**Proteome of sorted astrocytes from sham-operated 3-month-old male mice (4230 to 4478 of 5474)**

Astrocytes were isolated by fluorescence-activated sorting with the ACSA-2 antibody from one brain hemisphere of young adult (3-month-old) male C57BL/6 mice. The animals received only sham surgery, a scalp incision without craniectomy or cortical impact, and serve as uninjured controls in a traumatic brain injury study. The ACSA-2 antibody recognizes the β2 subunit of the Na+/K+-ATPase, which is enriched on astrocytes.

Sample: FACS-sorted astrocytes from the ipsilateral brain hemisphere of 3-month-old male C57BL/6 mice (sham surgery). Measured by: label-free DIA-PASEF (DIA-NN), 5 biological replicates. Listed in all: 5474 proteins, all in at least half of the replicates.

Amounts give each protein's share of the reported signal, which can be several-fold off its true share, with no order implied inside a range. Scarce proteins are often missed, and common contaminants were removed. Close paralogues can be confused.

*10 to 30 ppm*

| gene | accession | protein name |
| --- | --- | --- |
| Abcc4 | E9Q236 | ATP-binding cassette sub-family C member 4 |
| Abraxas2 | Q3TCJ1 | BRISC complex subunit Abraxas 2 |
| Acbd6 | Q9D061 | Acyl-CoA-binding domain-containing protein 6 |
| Actr5 | Q80US4 | Actin-related protein 5 |
| Adar | Q99MU3 | Double-stranded RNA-specific adenosine deaminase |
| Adgrl3 | Q80TS3 | Adhesion G protein-coupled receptor L3 |
| Adissp | F8WIU1 | Adipose-secreted signaling protein |
| Agfg2 | Q80WC7 | Arf-GAP domain and FG repeat-containing protein 2 |
| Agr3 | Q8R3W7 | Anterior gradient protein 3 |
| Aldh18a1 | Q9Z110 | Delta-1-pyrroline-5-carboxylate synthase |
| Anapc2 | Q8BZQ7 | Anaphase-promoting complex subunit 2 |
| Ankrd13a | Q80UP5 | Ankyrin repeat domain-containing protein 13A |
| Ankrd46 | Q8BTZ5 | Ankyrin repeat domain-containing protein 46 |
| Ap1s2 | Q9DB50 | AP-1 complex subunit sigma-2 |
| Arhgap23 | Q69ZH9 | Rho GTPase-activating protein 23 |
| Arih2 | Q9Z1K6 | E3 ubiquitin-protein ligase ARIH2 |
| Arl15 | Q8BGR6 | ADP-ribosylation factor-like protein 15 |
| Arl6 | O88848 | ADP-ribosylation factor-like protein 6 |
| Arl6ip4 | Q9JM93 | ADP-ribosylation factor-like protein 6-interacting protein 4 |
| Armc8 | Q9DBR3 | Armadillo repeat-containing protein 8 |
| Asb6 | Q91ZU1 | Ankyrin repeat and SOCS box protein 6 |
| Astn1 | Q61137 | Astrotactin-1 |
| Atg16l1 | Q8C0J2 | Autophagy-related protein 16-1 |
| Atg9a | Q68FE2 | Autophagy-related protein 9A |
| Atp13a5 | Q3TYU2 | Probable cation-transporting ATPase 13A5 |
| Bcs1l | Q9CZP5 | Mitochondrial chaperone BCS1 |
| Bhlhe40 | O35185 | Class E basic helix-loop-helix protein 40 |
| Bicra | F8VPZ9 | BRD4-interacting chromatin-remodeling complex-associated protein |
| Blzf1 | Q8R2X8 | Golgin-45 |
| Bmal1 | Q9WTL8 | Basic helix-loop-helix ARNT-like protein 1 |
| Bod1l | E9Q6J5 | Biorientation of chromosomes in cell division protein 1-like 1 |
| Bptf | A2A654 | Bromodomain PHD finger transcription factor |
| Bzw2 | Q91VK1 | eIF5-mimic protein 1 |
| C1qtnf4 | Q8R066 | Complement C1q tumor necrosis factor-related protein 4 |
| Caap1 | Q8VDY9 | Caspase activity and apoptosis inhibitor 1 |
| Cand2 | Q6ZQ73 | Cullin-associated NEDD8-dissociated protein 2 |
| Carm1 | Q9WVG6 | Histone-arginine methyltransferase CARM1 |
| Cast | P51125 | Calpastatin |
| Cbfb | Q08024 | Core-binding factor subunit beta |
| Cdc37l1 | Q9CZP7 | Hsp90 co-chaperone Cdc37-like 1 |
| Cdk9 | Q99J95 | Cyclin-dependent kinase 9 |
| Cep97 | Q9CZ62 | Centrosomal protein of 97 kDa |
| Chmp2b | Q8BJF9 | Charged multivesicular body protein 2b |
| Commd1 | Q8K4M5 | COMM domain-containing protein 1 |
| Cops7b | Q8BV13 | COP9 signalosome complex subunit 7b |
| Crlf3 | Q9Z2L7 | Cytokine receptor-like factor 3 |
| Crybb1 | Q9WVJ5 | Beta-crystallin B1 |
| Csdc2 | Q91YQ3 | Cold shock domain-containing protein C2 |
| D3Ertd751e | Q8BGN2 | UPF0462 protein C4orf33 homolog |
| Dao | P18894 | D-amino-acid oxidase |
| Dcaf1 | Q80TR8 | DDB1- and CUL4-associated factor 1 |
| Dcun1d2 | Q8BZJ7 | DCN1-like protein 2 |
| Dcun1d5 | Q9CXV9 | DCN1-like protein 5 |
| Dennd2c | Q6P9P8 | DENN domain-containing protein 2C |
| Dhrs11 | Q3U0B3 | Dehydrogenase/reductase SDR family member 11 |
| Dmap1 | Q9JI44 | DNA methyltransferase 1-associated protein 1 |
| Dnase1 | P49183 | Deoxyribonuclease-1 |
| Dnttip1 | Q99LB0 | Deoxynucleotidyltransferase terminal-interacting protein 1 |
| Dpf2 | Q61103 | Zinc finger protein ubi-d4 |
| Dync2h1 | Q45VK7 | Cytoplasmic dynein 2 heavy chain 1 |
| Eed | Q921E6 | Polycomb protein EED |
| Ehd2 | Q8BH64 | EH domain-containing protein 2 |
| Eif2ak2 | Q03963 | Interferon-induced, double-stranded RNA-activated protein kinase |
| Eif2b5 | Q8CHW4 | Translation initiation factor eIF2B subunit epsilon |
| Eif2s3y | Q9Z0N2 | Eukaryotic translation initiation factor 2 subunit 3, Y-linked |
| Exd2 | Q8VEG4 | Exonuclease 3'-5' domain-containing protein 2 |
| Faim | Q9WUD8 | Fas apoptotic inhibitory molecule 1 |
| Fam107b | Q3TGF2 | Protein FAM107B |
| Fbxo11 | Q7TPD1 | F-box only protein 11 |
| Fbxo4 | Q8CHQ0 | F-box only protein 4 |
| Fsd1l | Q8BYN5 | FSD1-like protein |
| Fxyd6 | Q9D164 | FXYD domain-containing ion transport regulator 6 |
| Gabpb2 | P81069 | GA-binding protein subunit beta-2 |
| Gad1 | P48318 | Glutamate decarboxylase 1 |
| Galk2 | Q68FH4 | N-acetylgalactosamine kinase |
| Gcc1 | Q9D4H2 | GRIP and coiled-coil domain-containing protein 1 |
| Gm19935 | A0A1B0GSF9 | Predicted gene, 19935 |
| Gmpr | Q9DCZ1 | GMP reductase 1 |
| Gpatch11 | Q3UFS4 | G patch domain-containing protein 11 |
| Gpatch8 | A2A6A1 | G patch domain-containing protein 8 |
| Gprasp1 | Q5U4C1 | G-protein coupled receptor-associated sorting protein 1 |
| Gpsm1 | Q6IR34 | G-protein-signaling modulator 1 |
| Gria1 | P23818 | Glutamate receptor 1 |
| Gstt2 | Q61133 | Glutathione S-transferase theta-2 |
| Gtf2a1 | Q99PM3 | Transcription initiation factor IIA subunit 1 |
| Gucy1a2 | F8VQK3 | Guanylate cyclase soluble subunit alpha-2 |
| Gulp1 | Q8K2A1 | PTB domain-containing engulfment adapter protein 1 |
| Heatr1 | G3X9B1 | HEAT repeat-containing protein 1 |
| Hexim1 | Q8R409 | Protein HEXIM1 |
| Homer1 | Q9Z2Y3 | Homer protein homolog 1 |
| Hrh1 | P70174 | Histamine H1 receptor |
| Htt | P42859 | Huntingtin |
| Ids | Q08890 | Iduronate 2-sulfatase |
| Ift122 | Q6NWV3 | Intraflagellar transport protein 122 homolog |
| Igsf8 | Q8R366 | Immunoglobulin superfamily member 8 |
| Ilvbl | Q8BU33 | 2-hydroxyacyl-CoA lyase 2 |
| Ints5 | Q8CHT3 | Integrator complex subunit 5 |
| Ints8 | Q80V86 | Integrator complex subunit 8 |
| Itgam | P05555 | Integrin alpha-M |
| Itih3 | Q61704 | Inter-alpha-trypsin inhibitor heavy chain H3 |
| Iws1 | Q8C1D8 | Protein IWS1 homolog |
| Kansl2 | Q8BQR4 | KAT8 regulatory NSL complex subunit 2 |
| Kcnj16 | Q9Z307 | Inward rectifier potassium channel 16 |
| Kcnn2 | P58390 | Small conductance calcium-activated potassium channel protein 2 |
| Kdm3b | Q6ZPY7 | Lysine-specific demethylase 3B |
| Kif3a | P28741 | Kinesin-like protein KIF3A |
| Klhl13 | Q80TF4 | Kelch-like protein 13 |
| Klhl5 | E9Q1L2 | Kelch-like 5 |
| Lifr | P42703 | Leukemia inhibitory factor receptor |
| Maged1 | Q9QYH6 | Melanoma-associated antigen D1 |
| Magi2 | Q9WVQ1 | Membrane-associated guanylate kinase, WW and PDZ domain-containing protein 2 |
| Map3k20 | Q9ESL4 | Mitogen-activated protein kinase kinase kinase 20 |
| Marchf5 | Q3KNM2 | E3 ubiquitin-protein ligase MARCHF5 |
| Max | P28574 | Protein max |
| Mboat7 | Q8CHK3 | Membrane-bound acylglycerophosphatidylinositol O-acyltransferase MBOAT7 |
| Mcam | Q8R2Y2 | Cell surface glycoprotein MUC18 |
| Me3 | Q8BMF3 | NADP-dependent malic enzyme, mitochondrial |
| Med17 | Q8VCD5 | Mediator of RNA polymerase II transcription subunit 17 |
| Med8 | Q9D7W5 | Mediator of RNA polymerase II transcription subunit 8 |
| Mettl14 | Q3UIK4 | N(6)-adenosine-methyltransferase non-catalytic subunit METTL14 |
| Mgat5 | Q8R4G6 | Alpha-1,6-mannosylglycoprotein 6-beta-N-acetylglucosaminyltransferase A |
| Mib1 | Q80SY4 | E3 ubiquitin-protein ligase MIB1 |
| Mier1 | Q5UAK0 | Mesoderm induction early response protein 1 |
| Mkrn2 | Q9ERV1 | E3 ubiquitin-protein ligase makorin-2 |
| Mob4 | Q6PEB6 | MOB-like protein phocein |
| Mpv17 | P19258 | Mitochondrial inner membrane protein Mpv17 |
| Mrpl3 | Q99N95 | Large ribosomal subunit protein uL3m |
| Mrpl4 | Q9DCU6 | Large ribosomal subunit protein uL4m |
| Mrps18b | Q99N84 | Small ribosomal subunit protein mS40 |
| Msl3 | Q9WVG9 | MSL complex subunit 3 |
| Mtco1 | P00397 | Cytochrome c oxidase subunit 1 |
| Mtpap | Q9D0D3 | Poly(A) RNA polymerase, mitochondrial |
| Myo1e | E9Q634 | Unconventional myosin-Ie |
| Naa35 | Q6PHQ8 | N-alpha-acetyltransferase 35, NatC auxiliary subunit |
| Ncoa6 | Q9JL19 | Nuclear receptor coactivator 6 |
| Ndufaf6 | A2AIL4 | NADH dehydrogenase (ubiquinone) complex I, assembly factor 6 |
| Nfatc1 | B5B2N2 | Nuclear factor of activated T cells, cytoplasmic, calcineurin dependent 1 |
| Ngly1 | Q9JI78 | Peptide-N(4)-(N-acetyl-beta-glucosaminyl)asparagine amidase |
| Nid2 | O88322 | Nidogen-2 |
| Nol6 | Q8R5K4 | Nucleolar protein 6 |
| Notch1 | Q01705 | Neurogenic locus notch homolog protein 1 |
| Nrcam | Q810U4 | Neuronal cell adhesion molecule |
| Nt5dc3 | Q3UHB1 | 5'-nucleotidase domain-containing protein 3 |
| Nup188 | Q6ZQH8 | Nucleoporin NUP188 |
| Nvl | Q9DBY8 | Nuclear valosin-containing protein-like |
| Osbp | Q3B7Z2 | Oxysterol-binding protein 1 |
| Osbpl8 | B9EJ86 | Oxysterol-binding protein-related protein 8 |
| Otud7b | B2RUR8 | OTU domain-containing protein 7B |
| Oxa1l | Q8BGA9 | Mitochondrial inner membrane protein OXA1L |
| Pald1 | P70261 | Paladin |
| Paox | Q8C0L6 | Peroxisomal N(1)-acetyl-spermine/spermidine oxidase |
| Papola | Q61183 | Poly(A) polymerase alpha |
| Pard3 | Q99NH2 | Partitioning defective 3 homolog |
| Parg | O88622 | Poly(ADP-ribose) glycohydrolase |
| Paxip1 | Q6NZQ4 | PAX-interacting protein 1 |
| Pdcd4 | Q61823 | Programmed cell death protein 4 |
| Pdpk1 | Q9Z2A0 | 3-phosphoinositide-dependent protein kinase 1 |
| Pdrg1 | P59048 | p53 and DNA damage-regulated protein 1 |
| Pex3 | Q9QXY9 | Peroxisomal biogenesis factor 3 |
| Phf20l1 | Q8CCJ9 | PHD finger protein 20-like protein 1 |
| Phf6 | Q9D4J7 | PHD finger protein 6 |
| Phrf1 | A6H619 | PHD and RING finger domain-containing protein 1 |
| Phyhd1 | Q9DB26 | Phytanoyl-CoA dioxygenase domain-containing protein 1 |
| Phykpl | Q8R1K4 | 5-phosphohydroxy-L-lysine phospho-lyase |
| Pitpnm1 | O35954 | Membrane-associated phosphatidylinositol transfer protein 1 |
| Plekhm2 | Q80TQ5 | Pleckstrin homology domain-containing family M member 2 |
| Plxdc2 | Q9DC11 | Plexin domain-containing protein 2 |
| Podxl | Q9R0M4 | Podocalyxin |
| Pof1b | Q8K4L4 | Protein POF1B |
| Ppm1l | Q8BHN0 | Protein phosphatase 1L |
| Ppp1r10 | Q80W00 | Serine/threonine-protein phosphatase 1 regulatory subunit 10 |
| Ppp2r5c | Q60996 | Serine/threonine-protein phosphatase 2A 56 kDa regulatory subunit gamma isoform |
| Ppp2r5e | Q61151 | Serine/threonine-protein phosphatase 2A 56 kDa regulatory subunit epsilon isoform |
| Ppp6r1 | Q7TSI3 | Serine/threonine-protein phosphatase 6 regulatory subunit 1 |
| Prkaca | P05132 | cAMP-dependent protein kinase catalytic subunit alpha |
| Prpf38b | Q80SY5 | Pre-mRNA-splicing factor 38B |
| Prpf40b | Q80W14 | Pre-mRNA-processing factor 40 homolog B |
| Prune1 | Q8BIW1 | Exopolyphosphatase PRUNE1 |
| Ptprj | Q64455 | Receptor-type tyrosine-protein phosphatase eta |
| Q80X32 | Q80X32 | UPF0461 protein C5orf24 homolog |
| Rab30 | Q923S9 | Ras-related protein Rab-30 |
| Rabgap1 | A2AWA9 | Rab GTPase-activating protein 1 |
| Rbm45 | Q8BHN5 | RNA-binding protein 45 |
| Rcan2 | Q9JHG2 | Calcipressin-2 |
| Reep3 | Q99KK1 | Receptor expression-enhancing protein 3 |
| Rere | Q80TZ9 | Arginine-glutamic acid dipeptide repeats protein |
| Ric8a | Q3TIR3 | Chaperone Ric-8A |
| Rnf2 | Q9CQJ4 | E3 ubiquitin-protein ligase RING2 |
| Saal1 | Q9D2C2 | Protein SAAL1 |
| Samd4b | Q80XS6 | Protein Smaug homolog 2 |
| Scaf1 | Q5U4C3 | Splicing factor, arginine/serine-rich 19 |
| Sdhaf1 | Q3U276 | Succinate dehydrogenase assembly factor 1, mitochondrial |
| Setd1a | E9PYH6 | Histone-lysine N-methyltransferase SETD1A |
| Setd3 | Q91WC0 | Actin-histidine N-methyltransferase |
| Slc23a2 | Q9EPR4 | Solute carrier family 23 member 2 |
| Slc30a5 | Q8R4H9 | Proton-coupled zinc antiporter SLC30A5 |
| Slc4a1ap | E9PX68 | Solute carrier family 4 (anion exchanger), member 1, adaptor protein |
| Slc9a6 | A1L3P4 | Sodium/hydrogen exchanger 6 |
| Slc9a8 | Q8R4D1 | Sodium/hydrogen exchanger 8 |
| Slco1c1 | Q9ERB5 | Solute carrier organic anion transporter family member 1C1 |
| Smad4 | P97471 | Mothers against decapentaplegic homolog 4 |
| Smarcd3 | Q6P9Z1 | SWI/SNF-related matrix-associated actin-dependent regulator of chromatin subfamily D member 3 |
| Snn | P61807 | Stannin |
| Snx17 | Q8BVL3 | Sorting nexin-17 |
| Sox5 | P35710 | Transcription factor SOX-5 |
| Spout1 | Q3UHX9 | 28S rRNA (uridine-N(3))-methyltransferase |
| Srbd1 | Q497V5 | S1 RNA-binding domain-containing protein 1 |
| St6galnac5 | Q9QYJ1 | Alpha-N-acetylgalactosaminide alpha-2,6-sialyltransferase 5 |
| Stxbp4 | Q9WV89 | Syntaxin-binding protein 4 |
| Surf6 | P70279 | Surfeit locus protein 6 |
| Sv2b | Q8BG39 | Synaptic vesicle glycoprotein 2B |
| Syf2 | Q9D198 | Pre-mRNA-splicing factor SYF2 |
| Tmed3 | Q78IS1 | Transmembrane emp24 domain-containing protein 3 |
| Tmem214 | Q8BM55 | Transmembrane protein 214 |
| Tnpo2 | Q99LG2 | Transportin-2 |
| Toe1 | Q9D2E2 | Target of EGR1 protein 1 |
| Tp53bp2 | Q8CG79 | Apoptosis-stimulating of p53 protein 2 |
| Tpbg | Q9Z0L0 | Trophoblast glycoprotein |
| Trappc11 | B2RXC1 | Trafficking protein particle complex subunit 11 |
| Trappc13 | Q3TIR1 | Trafficking protein particle complex subunit 13 |
| Tsen34 | Q8BMZ5 | tRNA-splicing endonuclease subunit Sen34 |
| Tubgcp3 | P58854 | Gamma-tubulin complex component 3 |
| Ublcp1 | Q8BGR9 | Ubiquitin-like domain-containing CTD phosphatase 1 |
| Ubp1 | Q811S7 | Upstream-binding protein 1 |
| Ubxn6 | Q99PL6 | UBX domain-containing protein 6 |
| Ufsp2 | Q99K23 | Ufm1-specific protease 2 |
| Usp11 | Q99K46 | Ubiquitin carboxyl-terminal hydrolase 11 |
| Usp24 | B1AY13 | Ubiquitin carboxyl-terminal hydrolase 24 |
| Usp8 | Q80U87 | Ubiquitin carboxyl-terminal hydrolase 8 |
| Vezf1 | Q5SXC4 | Vascular endothelial zinc finger 1 |
| Vps13a | Q5H8C4 | Intermembrane lipid transfer protein VPS13A |
| Vps39 | Q8R5L3 | Vam6/Vps39-like protein |
| Wdr3 | Q8BHB4 | WD repeat-containing protein 3 |
| Wdr45 | Q91VM3 | WD repeat domain phosphoinositide-interacting protein 4 |
| Wdr54 | Q9R0D8 | WD repeat-containing protein 54 |
| Wdr74 | Q8VCG3 | WD repeat-containing protein 74 |
| Wwc2 | Q6NXJ0 | Protein WWC2 |
| Xdh | Q00519 | Xanthine dehydrogenase/oxidase |
| Xpo5 | Q924C1 | Exportin-5 |
| Xrcc4 | Q924T3 | DNA repair protein XRCC4 |
| Xylb | Q3TNA1 | Xylulose kinase |
| Zc3h13 | E9Q784 | Zinc finger CCCH domain-containing protein 13 |
| Zc3hav1 | Q3UPF5 | Zinc finger CCCH-type antiviral protein 1 |
| Zc3hc1 | Q80YV2 | Zinc finger C3HC-type protein 1 |
| Zer1 | Q80ZJ6 | Protein zer-1 homolog |
| Zmiz1 | Q6P1E1 | Zinc finger MIZ domain-containing protein 1 |
| Znf318 | Q99PP2 | Zinc finger protein 318 |
| Znf346 | Q9R0B7 | Zinc finger protein 346 |
| Znf385a | Q8VD12 | Zinc finger protein 385A |